GLYMA_19G078900 GTP_EFTU_D3 domain-containing protein in Glycine max

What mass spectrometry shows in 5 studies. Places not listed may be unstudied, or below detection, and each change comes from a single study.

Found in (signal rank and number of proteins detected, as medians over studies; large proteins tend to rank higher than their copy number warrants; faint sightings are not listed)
seed — rank 280 of 3500 (1 study)
root — rank 660 of 5500 (1 study)
tofu — rank 350 of 1300 (1 study)
leaf — rank 890 of 7200 (1 study)
miso (microbial community with Glycine max) — rank 420 of 1200 (1 study)
tempeh (microbial community with Glycine max) — rank 520 of 1100 (1 study)

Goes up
leaves of soybean plants (Glycine max); Tetranychus urticae infestation (21 days) vs not infested: quantified only in infested 21 days (n=3)